== Phytophthora cinnamomi-inoculated versus control leaves of holm oak seedlings from a Seville population ==

Holm oak seedlings from a Seville population were inoculated with Phytophthora cinnamomi, a soil-borne oomycete that attacks roots, and their leaves were compared with those of uninoculated controls. Because the pathogen infects roots, any changes in leaves reflect systemic effects such as impaired water uptake. Only leaves from asymptomatic plants were sampled.

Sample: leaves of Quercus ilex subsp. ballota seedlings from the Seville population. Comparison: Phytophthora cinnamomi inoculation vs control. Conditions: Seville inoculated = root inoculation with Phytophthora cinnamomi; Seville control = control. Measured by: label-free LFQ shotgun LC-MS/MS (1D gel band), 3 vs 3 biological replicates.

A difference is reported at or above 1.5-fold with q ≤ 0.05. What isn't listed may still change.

Of 1609 proteins tested, 2 were higher and 2 lower in “Seville inoculated” than in “Seville control”.

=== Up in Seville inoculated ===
• qilexprot_28147pcr1Protochlorophyllide qilexprot_28147	13×, 2/2 agree, q=0.04
• qilexprot_23115leaLate qilexprot_23115	9×, 3/3 agree, q=0.04

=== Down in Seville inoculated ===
• qilexprot_78084PPDPyruvate qilexprot_78084	9.8×, 3/3 agree, q=0.04
• qilexprot_52609b9-cis-epoxycarotenoid qilexprot_52609	6.2×, 3/3 agree, q=0.04

A late embryogenesis abundant protein rises in the leaves of inoculated plants, consistent with the water deficit that root rot causes. A protochlorophyllide reductase, an enzyme of chlorophyll synthesis, also increases.